## Oryza sativa LOC_Os12g23180, Os12g0420200 protein

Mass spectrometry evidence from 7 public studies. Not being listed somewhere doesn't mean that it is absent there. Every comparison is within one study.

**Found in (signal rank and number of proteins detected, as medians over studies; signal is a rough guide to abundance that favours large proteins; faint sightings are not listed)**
leaf	#58 of 4500 (4 studies, 51 to 600)
leaf (Oryza sativa with Schizotetranychus oryzae)	#87 of 510 (1 study)
shoot (Oryza sativa with Rhizoctonia solani)	#360 of 4300 (1 study)
shoot	#410 of 4300 (1 study)
leaf (Oryza sativa with Magnaporthe oryzae)	#300 of 2300 (1 study)

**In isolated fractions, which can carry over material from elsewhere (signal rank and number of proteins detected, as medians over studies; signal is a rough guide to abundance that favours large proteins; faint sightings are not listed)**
chloroplasts, membranes	#120 of 440 (1 study)
leaf, plasma membrane	#500 of 2000 (1 study)